**A0A0K8R9L3 – putative 60s ribosomal protein l24 in Ixodes ricinus**

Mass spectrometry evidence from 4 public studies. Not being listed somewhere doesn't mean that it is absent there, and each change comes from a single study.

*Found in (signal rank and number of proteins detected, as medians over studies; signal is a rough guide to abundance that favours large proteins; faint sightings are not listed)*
  midgut	#160 of 430 (3 studies, 100 to 400)
  hemocytes	#140 of 220 (1 study)

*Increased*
  midgut of adult female Ixodes ricinus ticks; 1 day of feeding vs unfed: 3.4-fold (n=3)
  midgut of adult female Ixodes ricinus ticks; 3 days of feeding vs unfed: 4.2-fold (n=3)
  midgut of adult female Ixodes ricinus ticks; 6 days after detachment vs unfed: 1.7-fold (n=3)